## sympk Symplekin in Xenopus laevis

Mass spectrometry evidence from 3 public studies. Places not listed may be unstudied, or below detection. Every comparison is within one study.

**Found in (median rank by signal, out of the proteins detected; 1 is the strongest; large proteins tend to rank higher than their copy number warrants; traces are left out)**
• oocytes | rank 2400 of 5100 (1 study)

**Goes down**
• Polk depletion vs mock depletion, on UV-C treated sperm chromatin — chromatin-bound proteins from sperm chromatin incubated in Xenopus laevis egg extract — quantified only in UV mock (n=4)

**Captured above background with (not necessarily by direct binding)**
• SCAI-N antibody pull-down vs control IgG — antibody pull-downs from Xenopus laevis egg extract — 36× (n=4)
• SCAI-C antibody pull-down vs control IgG — antibody pull-downs from Xenopus laevis egg extract — 300× (n=4)